Cricetulus griseus Calu (Calumenin)

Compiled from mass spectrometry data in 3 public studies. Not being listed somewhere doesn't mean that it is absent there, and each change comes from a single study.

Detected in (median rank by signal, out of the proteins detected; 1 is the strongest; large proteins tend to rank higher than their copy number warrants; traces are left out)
- CHO-K1 cells | #320 of 820 (2 studies, 57 to 580)
- CHO cells | #560 of 1100 (1 study)

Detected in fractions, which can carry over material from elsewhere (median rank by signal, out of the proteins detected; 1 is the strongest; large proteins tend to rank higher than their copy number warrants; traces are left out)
- CHO-K1 cells, culture medium | #30 of 100 (1 study)

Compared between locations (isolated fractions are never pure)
- small extracellular vesicles vs microvesicles, late death phase, in Cricetulus griseus CHO-K1 cells: 5.8× higher (n=2)